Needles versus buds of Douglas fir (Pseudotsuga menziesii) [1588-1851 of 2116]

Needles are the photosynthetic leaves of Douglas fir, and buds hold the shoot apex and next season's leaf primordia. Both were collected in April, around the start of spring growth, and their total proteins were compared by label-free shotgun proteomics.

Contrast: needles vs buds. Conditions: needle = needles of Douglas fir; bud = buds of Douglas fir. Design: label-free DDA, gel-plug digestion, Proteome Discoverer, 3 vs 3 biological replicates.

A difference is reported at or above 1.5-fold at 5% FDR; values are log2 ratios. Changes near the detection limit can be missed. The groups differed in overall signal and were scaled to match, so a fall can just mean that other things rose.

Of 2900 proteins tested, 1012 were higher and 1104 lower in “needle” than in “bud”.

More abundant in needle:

| gene or accession | protein | log2 ratio | same direction in |
| --- | --- | --- | --- |
| PSME_00002345-RA | aspartate aminotransferase, mitochondrial | +1.5 | 3/3 |
| PSME_00027142-RA | aldo-keto reductase family 4 member C9 | +1.5 | 3/3 |
| PSME_00028418-RA | (R)-mandelonitrile lyase-like isoform X1 | +1.5 | 3/3 |
| PSME_00009195-RA | farnesylcysteine lyase | +1.5 | 3/3 |
| PSME_00025463-RA | peptidyl-prolyl cis-trans isomerase CYP20-2, chloroplastic | +1.5 | 3/3 |
| PSME_00048172-RA | citrin precursor | +1.5 | 3/3 |
| PSME_00047747-RA | serine hydroxymethyltransferase 4 | +1.5 | 3/3 |
| PSME_00024729-RA | LOW QUALITY PROTEIN: serine carboxypeptidase 2-like | +1.5 | 3/3 |
| PSME_00020277-RA | ATP synthase subunit O, mitochondrial-like | +1.5 | 3/3 |
| PSME_00007346-RA | DNA-directed RNA polymerase II subunit RPB2 | +1.5 | 3/3 |
| PSME_00050468-RA | germin-like protein 12-2 | +1.5 | 3/3 |
| PSME_00000791-RA | putative oxidoreductase C1F5.03c | +1.5 | 3/3 |
| PSME_00001470-RA | proline synthase co-transcribed bacterial homolog protein isoform X2 | +1.5 | 3/3 |
| PSME_00009281-RA | protein translocase subunit SecA, chloroplastic | +1.5 | 3/3 |
| PSME_00021737-RA | Mercaptopyruvate sulfurtransferase 1 isoform 3 | +1.5 | 3/3 |
| PSME_00044559-RA | Quinone reductase family protein | +1.5 | 3/3 |
| PSME_00047111-RA | transcription factor Pur-alpha 1-like isoform X1 | +1.5 | 3/3 |
| PSME_00012287-RA | HMG1/2-like protein | +1.5 | 3/3 |
| PSME_00039672-RA | stress-related protein-like | +1.5 | 3/3 |
| PSME_00052158-RA | glutathione S-transferase U17-like | +1.5 | 3/3 |
| PSME_00018691-RA | ATP-dependent Clp protease proteolytic subunit 2, mitochondrial-like | +1.4 | 3/3 |
| PSME_00016110-RA | ruBisCO large subunit-binding protein subunit alpha | +1.4 | 3/3 |
| PSME_00031251-RA | hypersensitive-induced response protein 1 | +1.4 | 3/3 |
| PSME_00048091-RA | hydroquinone glucosyltransferase-like | +1.4 | 3/3 |
| PSME_00017716-RA | serine hydroxymethyltransferase 4-like | +1.4 | 3/3 |
| PSME_00003498-RA | protein MEMO1 homolog | +1.4 | 3/3 |
| PSME_00006584-RA | dihydropyrimidine dehydrogenase | +1.4 | 3/3 |
| PSME_00022064-RA | cyprosin | +1.4 | 3/3 |
| PSME_00027175-RA | hydroxymethylglutaryl-CoA synthase-like isoform X2 | +1.4 | 3/3 |
| PSME_00023998-RA | zinc ion-binding protein, putative | +1.4 | 3/3 |
| PSME_00006186-RA | citrate synthase, mitochondrial | +1.4 | 3/3 |
| PSME_00032898-RA | aldose 1-epimerase | +1.4 | 3/3 |
| PSME_00004229-RA | ferredoxin-dependent glutamate synthase 1, chloroplastic/mitochondrial-like | +1.4 | 3/3 |
| PSME_00025090-RA | probable L-ascorbate peroxidase 4-like | +1.4 | 3/3 |
| PSME_00032099-RA | catalase isozyme 1-like | +1.4 | 3/3 |
| PSME_00047495-RA | Delta(3,5)-Delta(2,4)-dienoyl-CoA isomerase | +1.4 | 3/3 |
| PSME_00012645-RA | magnesium-chelatase subunit ChlI, chloroplastic | +1.4 | 3/3 |
| PSME_00005109-RA | probable linoleate 9S-lipoxygenase 5 | +1.4 | 3/3 |
| PSME_00013554-RA | 4-alpha-glucanotransferase DPE2 isoform X2 | +1.4 | 3/3 |
| PSME_00013306-RA | translation initiation factor IF-2, chloroplastic isoform X1 | +1.4 | 3/3 |
| PSME_00001164-RA | sucrose synthase 2 | +1.4 | 3/3 |
| PSME_00053923-RA | lipoamide acyltransferase component of branched-chain alpha-keto acid dehydrogenase complex, mitochondrial isoform X2 | +1.4 | 3/3 |
| PSME_00000494-RA | probable aminotransferase TAT2 isoform X2 | +1.4 | 3/3 |
| PSME_00034791-RA | alpha/beta hydrolase family protein | +1.4 | 3/3 |
| PSME_00011165-RA | not_annotated | +1.3 | 3/3 |
| PSME_00029203-RA | ABC transporter I family member 20 isoform X1 | +1.3 | 3/3 |
| PSME_00005056-RA | CO(2)-response secreted protease | +1.3 | 3/3 |
| PSME_00028941-RA | low-temperature-induced cysteine proteinase | +1.3 | 3/3 |
| PSME_00035611-RA | phosphoglucomutase, putative | +1.3 | 3/3 |
| PSME_00011120-RA | peroxisomal fatty acid beta-oxidation multifunctional protein AIM1-like | +1.3 | 3/3 |
| PSME_00002594-RA | 3-methyl-2-oxobutanoate hydroxymethyltransferase 1, mitochondrial-like | +1.3 | 3/3 |
| PSME_00014007-RA | RNA polymerase II degradation factor 1-like isoform X3 | +1.3 | 3/3 |
| PSME_00035104-RA | ferritin-3, chloroplastic | +1.3 | 3/3 |
| PSME_00033686-RA | Xyloglucan endotransglucosylase/hydrolase protein 32 isoform 1 | +1.3 | 3/3 |
| PSME_00011670-RA | putative clathrin assembly protein At5g35200 | +1.3 | 3/3 |
| PSME_00039391-RA | lipase-like PAD4 | +1.3 | 3/3 |
| PSME_00042587-RA | 2-alkenal reductase (NADP(+)-dependent)-like | +1.3 | 3/3 |
| PSME_00046562-RA | 5-oxoprolinase | +1.3 | 3/3 |
| PSME_00022398-RA | cysteine desulfurase 2, chloroplastic | +1.3 | 3/3 |
| PSME_00016742-RA | alpha-1,4 glucan phosphorylase L isozyme, chloroplastic/amyloplastic | +1.3 | 3/3 |
| PSME_00010362-RA | alpha-glucan water dikinase, chloroplastic | +1.3 | 3/3 |
| PSME_00013351-RA | chaperonin 60 subunit beta 2, chloroplastic isoform X2 | +1.3 | 3/3 |
| PSME_00006060-RA | nudix hydrolase 19, chloroplastic | +1.3 | 3/3 |
| PSME_00034024-RA | thiamine biosynthetic bifunctional enzyme TH1, chloroplastic isoform X2 | +1.3 | 3/3 |
| PSME_00051893-RA | L-lactate dehydrogenase A-like | +1.3 | 3/3 |
| PSME_00005278-RA | Ferritin 4 isoform 1 | +1.3 | 3/3 |
| PSME_00006168-RA | Diphosphomevalonate decarboxylase | +1.2 | 3/3 |
| PSME_00027953-RA | CLP protease proteolytic subunit 2 | +1.2 | 3/3 |
| PSME_00034707-RA | isovaleryl-CoA dehydrogenase, mitochondrial | +1.2 | 3/3 |
| PSME_00004775-RA | peptide methionine sulfoxide reductase A1-like | +1.2 | 3/3 |
| PSME_00045849-RA | probable aldo-keto reductase 2 | +1.2 | 3/3 |
| PSME_00001219-RA | putative formamidase C869.04 isoform X2 | +1.2 | 3/3 |
| PSME_00015940-RA | glutathione S-transferase L3-like | +1.2 | 3/3 |
| PSME_00052240-RA | zeatin O-glucosyltransferase-like | +1.2 | 3/3 |
| PSME_00000116-RA | YTH domain-containing family protein 1 isoform X1 | +1.2 | 3/3 |
| PSME_00002003-RA | soluble inorganic pyrophosphatase 6, chloroplastic-like | +1.2 | 3/3 |
| PSME_00047572-RA | caleosin isoform X1 | +1.2 | 3/3 |
| PSME_00014828-RA | isocitrate dehydrogenase | +1.2 | 3/3 |
| PSME_00007668-RA | S-formylglutathione hydrolase | +1.2 | 3/3 |
| PSME_00017758-RA | Plastid developmental protein DAG | +1.2 | 3/3 |
| PSME_00003915-RA | ENOYL-ACP REDUCTASE 1 family protein | +1.2 | 3/3 |
| PSME_00008044-RA | ubiquitin carboxyl-terminal hydrolase 12 isoform X2 | +1.2 | 3/3 |
| PSME_00010583-RA | zinc-binding alcohol dehydrogenase domain-containing protein 2 | +1.2 | 3/3 |
| PSME_00024264-RA | 1,4-alpha-glucan-branching enzyme 1, chloroplastic/amyloplastic-like isoform X1 | +1.2 | 3/3 |
| PSME_00008887-RA | probable mitochondrial-processing peptidase subunit beta | +1.2 | 3/3 |
| PSME_00015963-RA | guanosine nucleotide diphosphate dissociation inhibitor 2 | +1.2 | 3/3 |
| PSME_00028857-RA | Soluble inorganic pyrophosphatase | +1.2 | 3/3 |
| PSME_00017606-RA | probable protein phosphatase 2C 59 | +1.2 | 3/3 |
| PSME_00014875-RA | stress responsive A/B barrel domain protein | +1.2 | 3/3 |
| PSME_00005306-RA | aconitate hydratase, cytoplasmic | +1.2 | 3/3 |
| PSME_00002466-RA | acetylornithine deacetylase-like | +1.2 | 3/3 |
| PSME_00012515-RA | LOW QUALITY PROTEIN: alpha-glucan phosphorylase, H isozyme-like | +1.2 | 3/3 |
| PSME_00039717-RA | conserved oligomeric Golgi complex subunit 5 | +1.2 | 3/3 |
| PSME_00018921-RA | 2-oxoglutarate dehydrogenase, mitochondrial | +1.2 | 3/3 |
| PSME_00043465-RA | glucose-6-phosphate 1-dehydrogenase, chloroplastic-like isoform X2 | +1.2 | 3/3 |
| PSME_00009529-RA | general transcriptional corepressor ssn6 isoform X1 | +1.2 | 3/3 |
| PSME_00006609-RA | heterogeneous nuclear ribonucleoprotein 1 | +1.2 | 3/3 |
| PSME_00044892-RA | splicing factor 3B subunit 3 | +1.1 | 3/3 |
| PSME_00019311-RA | nicotinate phosphoribosyltransferase isoform X2 | +1.1 | 3/3 |
| PSME_00009554-RA | protodermal factor 1-like | +1.1 | 3/3 |
| PSME_00041914-RA | glycine--tRNA ligase 1, mitochondrial-like | +1.1 | 3/3 |
| PSME_00046428-RA | cinnamoyl-CoA reductase 1 | +1.1 | 3/3 |
| PSME_00037911-RA | Xylem bark cysteine peptidase 3 isoform 1 | +1.1 | 3/3 |
| PSME_00002109-RA | ribose-phosphate pyrophosphokinase 4 isoform X1 | +1.1 | 3/3 |
| PSME_00013611-RA | probable fructokinase-6, chloroplastic | +1.1 | 3/3 |
| PSME_00010516-RA | vicilin-like antimicrobial peptides 2-2, partial | +1.1 | 3/3 |
| PSME_00042009-RA | beta-D-xylosidase 4 | +1.1 | 3/3 |
| PSME_00032957-RA | ribulose-phosphate 3-epimerase, cytoplasmic isoform | +1.1 | 3/3 |
| PSME_00006949-RA | translational activator GCN1-like isoform X1 | +1.1 | 3/3 |
| PSME_00008453-RA | heat shock 70 kDa protein-like | +1.1 | 3/3 |
| PSME_00016811-RA | pyruvate dehydrogenase E1 component subunit alpha, mitochondrial-like | +1.1 | 3/3 |
| PSME_00043533-RA | protein EXORDIUM-like 2 | +1.1 | 2/2 |
| PSME_00023028-RA | ABC transporter B family member 15-like | +1.1 | 3/3 |
| PSME_00043538-RA | Vacuolar protein sorting-associated protein 62 | +1.1 | 3/3 |
| PSME_00019895-RA | malate dehydrogenase, mitochondrial-like | +1.1 | 3/3 |
| PSME_00006535-RA |  | +1.1 | 3/3 |
| PSME_00006320-RA | glutathione reductase, cytosolic | +1.1 | 3/3 |
| PSME_00008710-RA | chaperonin CPN60-like 2, mitochondrial-like | +1.1 | 3/3 |
| PSME_00023043-RA | monodehydroascorbate reductase | +1.1 | 3/3 |
| PSME_00013040-RA | ATP synthase subunit beta, mitochondrial | +1.1 | 3/3 |
| PSME_00047891-RA | isopentenyl diphosphate isomerase | +1.1 | 3/3 |
| PSME_00028107-RA | UDP-glucose 6-dehydrogenase 4 | +1.0 | 3/3 |
| PSME_00051096-RA |  | +1.0 | 3/3 |
| PSME_00000549-RA | proline iminopeptidase | +1.0 | 3/3 |
| PSME_00015004-RA |  | +1.0 | 3/3 |
| PSME_00012288-RA | serine carboxypeptidase-like 42 | +1.0 | 3/3 |
| PSME_00044729-RA | persulfide dioxygenase ETHE1 homolog, mitochondrial isoform X3 | +1.0 | 3/3 |
| PSME_00002665-RA | poly | +1.0 | 3/3 |
| PSME_00022248-RA | carotenoid 9,10(9',10')-cleavage dioxygenase | +1.0 | 3/3 |
| PSME_00027089-RA | dihydrolipoyllysine-residue succinyltransferase component of 2-oxoglutarate dehydrogenase complex 2, mitochondrial-like | +1.0 | 3/3 |
| PSME_00022884-RA | Binding isoform 1 | +1.0 | 3/3 |
| PSME_00035401-RA | cyclin-dependent kinase B1-1 | +1.0 | 3/3 |

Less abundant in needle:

| gene or accession | description | log2 ratio | same direction in |
| --- | --- | --- | --- |
| PSME_00023024-RA | protein BOBBER 1 | -1.2 | 3/3 |
| PSME_00020559-RA | 40S ribosomal protein S27-2 | -1.2 | 3/3 |
| PSME_00019786-RA | elongation factor 1-gamma | -1.2 | 3/3 |
| PSME_00012184-RA | kinesin-13A | -1.2 | 3/3 |
| PSME_00007414-RA | heat shock 70 kDa protein, mitochondrial | -1.1 | 3/3 |
| PSME_00016911-RA | NADP-dependent isocitrate dehydrogenase | -1.1 | 3/3 |
| PSME_00042446-RA | syntaxin-52 | -1.1 | 3/3 |
| PSME_00037362-RA | 26S proteasome regulatory subunit 4 homolog A | -1.1 | 3/3 |
| PSME_00011516-RA | Strictosidine synthase-like 3 | -1.1 | 3/3 |
| PSME_00038222-RA | serine/threonine-protein phosphatase 5, partial | -1.1 | 3/3 |
| PSME_00007616-RA | 40S ribosomal protein SA | -1.1 | 3/3 |
| PSME_00003425-RA | naringenin,2-oxoglutarate 3-dioxygenase-like | -1.1 | 3/3 |
| PSME_00009106-RA | dynamin-related protein 3A | -1.1 | 3/3 |
| PSME_00042482-RA | erlin-2-B | -1.1 | 3/3 |
| PSME_00009107-RA | dynamin-related protein 3A | -1.1 | 3/3 |
| PSME_00052009-RA | truncated FRIGIDA-like protein 1 | -1.1 | 3/3 |
| PSME_00006163-RA | AAA-type ATPase family protein | -1.1 | 3/3 |
| PSME_00000974-RA | signal recognition particle receptor subunit beta-like | -1.1 | 3/3 |
| PSME_00009246-RA | probable glucan 1,3-alpha-glucosidase | -1.1 | 3/3 |
| PSME_00015567-RA | acid phosphatase survival protein SurE | -1.1 | 3/3 |
| PSME_00011671-RA | exportin-7 isoform X1 | -1.1 | 3/3 |
| PSME_00017732-RA | coatomer subunit gamma-2 | -1.1 | 3/3 |
| PSME_00005939-RA | calnexin homolog | -1.1 | 3/3 |
| PSME_00036347-RA | dnaJ homolog subfamily B member 13-like | -1.1 | 2/2 |
| PSME_00030246-RA | intron-binding protein aquarius isoform X1 | -1.1 | 3/3 |
| PSME_00001539-RA | signal recognition particle 54 kDa protein 2-like | -1.1 | 3/3 |
| PSME_00010735-RA | ATP-dependent RNA helicase DBP2-like | -1.1 | 3/3 |
| PSME_00050400-RA | dnaJ homolog subfamily B member 4 | -1.1 | 3/3 |
| PSME_00056584-RA | ataxin-3 homolog isoform X2 | -1.1 | 3/3 |
| PSME_00053840-RA | 60S ribosomal protein L31 | -1.1 | 3/3 |
| PSME_00014905-RA | FRIGIDA-like protein 4a | -1.1 | 3/3 |
| PSME_00003605-RA | asparagine--tRNA ligase, cytoplasmic 1 isoform X2 | -1.1 | 3/3 |
| PSME_00055567-RA | ruvB-like 2 | -1.1 | 3/3 |
| PSME_00025180-RA | ATP synthase subunit beta vacuolar, putative | -1.1 | 3/3 |
| PSME_00001044-RA | topless-related protein 1 isoform X1 | -1.1 | 3/3 |
| PSME_00024130-RA | mannosylglycoprotein endo-beta-mannosidase-like | -1.1 | 3/3 |
| PSME_00009653-RA | acetyl-CoA carboxylase 1-like | -1.1 | 3/3 |
| PSME_00034734-RA | 40S ribosomal protein S17 | -1.1 | 3/3 |
| PSME_00000112-RA | oligouridylate-binding protein 1-like isoform X2 | -1.1 | 3/3 |
| PSME_00010347-RA | COP9 signalosome complex subunit 5b-like | -1.1 | 3/3 |
| PSME_00047885-RA | erlin-2-B | -1.1 | 3/3 |
| PSME_00055987-RA | putative GDP-L-fucose synthase 2 | -1.1 | 3/3 |
| PSME_00013115-RA |  | -1.1 | 3/3 |
| PSME_00022272-RA | 3-ketoacyl-acyl carrier protein synthase I isoform 1 | -1.1 | 3/3 |
| PSME_00018575-RA | KH domain-containing protein At4g18375 | -1.0 | 3/3 |
| PSME_00023288-RA | serine carboxypeptidase-like 45 | -1.0 | 3/3 |
| PSME_00051304-RA | actin-7-like isoform X1 | -1.0 | 3/3 |
| PSME_00042198-RA | protein BOBBER 1 | -1.0 | 2/2 |
| PSME_00039064-RA | proteasome subunit beta type-7-A | -1.0 | 3/3 |
| PSME_00007659-RA | ER membrane protein complex subunit 7 homolog isoform X2 | -1.0 | 3/3 |
| PSME_00024504-RA | 60S ribosomal protein L22-2 | -1.0 | 3/3 |
| PSME_00023257-RA | vacuolar protein sorting-associated protein 4-like | -1.0 | 3/3 |
| PSME_00056854-RA | glycylpeptide N-tetradecanoyltransferase 1 | -1.0 | 3/3 |
| PSME_00020498-RA | phospho-2-dehydro-3-deoxyheptonate aldolase 1, chloroplastic-like | -1.0 | 3/3 |
| PSME_00018037-RA | Phosphoglycerate mutase family protein | -1.0 | 3/3 |
| PSME_00015876-RA | peptidyl-prolyl cis-trans isomerase CYP22 | -1.0 | 3/3 |
| PSME_00037608-RA | small glutamine-rich tetratricopeptide repeat-containing protein-like | -1.0 | 3/3 |
| PSME_00005640-RA | glutathione peroxidase, putative | -1.0 | 3/3 |
| PSME_00049513-RA | growth-regulating factor | -1.0 | 3/3 |
| PSME_00015245-RA | pentatricopeptide repeat-containing protein At4g32450, mitochondrial-like | -1.0 | 3/3 |
| PSME_00017784-RA | eukaryotic translation initiation factor 3 subunit B | -1.0 | 3/3 |
| PSME_00013613-RA | GTP-binding nuclear protein Ran1B isoform X1 | -1.0 | 3/3 |
| PSME_00013579-RA | DEAD-box ATP-dependent RNA helicase 56 | -1.0 | 3/3 |
| PSME_00018671-RA | RNA-binding family protein isoform 1 | -1.0 | 3/3 |
| PSME_00047423-RA | auxin-repressed 12.5 kDa protein-like | -1.0 | 3/3 |
| PSME_00012425-RA | ubiquitin fusion degradation protein 1 homolog isoform X2 | -1.0 | 3/3 |
| PSME_00051129-RA | ubiquitin carboxyl-terminal hydrolase isozyme L5-like | -1.0 | 3/3 |
| PSME_00021429-RA | dihydroxy-acid dehydratase, chloroplastic | -1.0 | 3/3 |
| PSME_00050044-RA | thioredoxin H4-1 | -1.0 | 3/3 |
| PSME_00010569-RA | proteasome subunit alpha type-3-like | -1.0 | 3/3 |
| PSME_00006062-RA | 116 kDa U5 small nuclear ribonucleoprotein component | -1.0 | 3/3 |
| PSME_00011984-RA | 40S ribosomal protein S18 isoform X1 | -1.0 | 3/3 |
| PSME_00015805-RA | enolase 1, chloroplastic | -1.0 | 3/3 |
| PSME_00005358-RA | 40S ribosomal protein S24-1-like | -1.0 | 3/3 |
| PSME_00026655-RA | ERAD-associated E3 ubiquitin-protein ligase component HRD3A | -1.0 | 3/3 |
| PSME_00043603-RA | lipoxygenase homology domain-containing protein 1-like | -1.0 | 3/3 |
| PSME_00015897-RA | 60S ribosomal protein L23 | -1.0 | 3/3 |
| PSME_00023630-RA | caffeoylshikimate esterase-like isoform X1 | -1.0 | 3/3 |
| PSME_00005832-RA | NADP-dependent malic enzyme isoform X1 | -1.0 | 3/3 |
| PSME_00001836-RA | serine/threonine-protein kinase TNNI3K-like | -1.0 | 3/3 |
| PSME_00002442-RA | dolichyl-diphosphooligosaccharide--protein glycosyltransferase 48 kDa subunit | -1.0 | 3/3 |
| PSME_00050511-RA | eukaryotic translation initiation factor 3 subunit C | -1.0 | 3/3 |
| PSME_00003130-RA | stem-specific protein TSJT1-like | -1.0 | 3/3 |
| PSME_00008600-RA | glucosidase 2 subunit beta isoform X1 | -1.0 | 3/3 |
| PSME_00051002-RA | 7-deoxyloganetin glucosyltransferase-like | -1.0 | 3/3 |
| PSME_00000982-RA | UPF0587 protein C1orf123 | -1.0 | 3/3 |
| PSME_00006539-RA | ran-binding protein 10 isoform X1 | -1.0 | 2/2 |
| PSME_00003150-RA | 60S ribosomal protein L4 | -1.0 | 3/3 |
| PSME_00001066-RA | protein transport protein SEC23 | -1.0 | 3/3 |
| PSME_00024935-RA | citrin precursor | -1.0 | 3/3 |
| PSME_00015718-RA | 3-isopropylmalate dehydrogenase 2, chloroplastic | -1.0 | 3/3 |
| PSME_00005563-RA | vacuolar protein sorting-associated protein 4B | -1.0 | 3/3 |
| PSME_00002992-RA | eukaryotic translation initiation factor 2 subunit beta isoform X1 | -1.0 | 3/3 |
| PSME_00037078-RA | D-amino-acid transaminase, chloroplastic | -1.0 | 3/3 |
| PSME_00007036-RA | serpin-ZX | -1.0 | 3/3 |
| PSME_00003891-RA | zinc finger CCCH domain-containing protein 8-like isoform X1 | -1.0 | 3/3 |
| PSME_00017755-RA | DAG protein, chloroplastic | -1.0 | 3/3 |
| PSME_00011991-RA | actin-like | -1.0 | 3/3 |
| PSME_00012232-RA | SH3 domain-containing protein isoform 3 | -0.9 | 3/3 |
| PSME_00009413-RA | ran-binding protein 1 homolog b | -0.9 | 3/3 |
| PSME_00033267-RA | probable methionine--tRNA ligase isoform X4 | -0.9 | 3/3 |
| PSME_00010469-RA | nuclear transport factor 2 | -0.9 | 3/3 |
| PSME_00044122-RA | serine-threonine kinase receptor-associated protein-like | -0.9 | 3/3 |
| PSME_00002038-RA | protein disulfide-isomerase | -0.9 | 3/3 |
| PSME_00040714-RA |  | -0.9 | 2/2 |
| PSME_00000339-RA | 60S ribosomal protein L11-1-like | -0.9 | 3/3 |
| PSME_00050139-RA | protein HOTHEAD-like | -0.9 | 3/3 |
| PSME_00042189-RA | ras-related protein RABH1e-like | -0.9 | 2/2 |
| PSME_00017072-RA | proteasome subunit alpha type, putative | -0.9 | 3/3 |
| PSME_00031932-RA | probable glucan endo-1,3-beta-glucosidase A6 | -0.9 | 3/3 |
| PSME_00000652-RA | alpha/beta fold hydrolase | -0.9 | 3/3 |
| PSME_00019499-RA | acetylglutamate kinase, chloroplastic-like | -0.9 | 3/3 |
| PSME_00017761-RA | 40S ribosomal protein S23 | -0.9 | 3/3 |
| PSME_00045033-RA | tubulin alpha-3 chain-like | -0.9 | 3/3 |
| PSME_00016821-RA | 40S ribosomal protein S28 | -0.9 | 3/3 |
| PSME_00014544-RA | cell division cycle protein 48 homolog | -0.9 | 3/3 |
| PSME_00031180-RA | ABC transporter E family member 2 | -0.9 | 3/3 |
| PSME_00006428-RA | universal stress protein A-like protein isoform X2 | -0.9 | 3/3 |
| PSME_00051003-RA | heat shock cognate 70 kDa protein 2 | -0.9 | 3/3 |
| PSME_00040305-RA | UBP1-associated protein 2A-like | -0.9 | 3/3 |
| PSME_00005300-RA | carbamoyl-phosphate synthase large chain, chloroplastic-like | -0.9 | 3/3 |
| PSME_00012876-RA | hsp70 nucleotide exchange factor FES1 isoform X1 | -0.9 | 3/3 |
| PSME_00033311-RA | eukaryotic translation initiation factor 3 subunit K | -0.9 | 3/3 |
| PSME_00056337-RA | splicing factor 3B subunit 1 | -0.9 | 3/3 |
| PSME_00030925-RA | serine hydroxymethyltransferase 3, chloroplastic | -0.9 | 3/3 |
| PSME_00008578-RA | aldose reductase | -0.9 | 3/3 |
| PSME_00039171-RA | haloacid dehalogenase-like hydrolase domain-containing protein 3 | -0.9 | 3/3 |
| PSME_00009208-RA | serine--tRNA ligase isoform X2 | -0.9 | 3/3 |
| PSME_00011993-RA | aspartate--tRNA ligase, cytoplasmic | -0.9 | 3/3 |
| PSME_00013967-RA | aspartic proteinase-like protein 2 isoform X1 | -0.9 | 3/3 |
| PSME_00039771-RA | eukaryotic translation initiation factor 2 subunit alpha-like | -0.9 | 3/3 |
| PSME_00014205-RA | branched-chain amino acid aminotransferase, putative | -0.9 | 3/3 |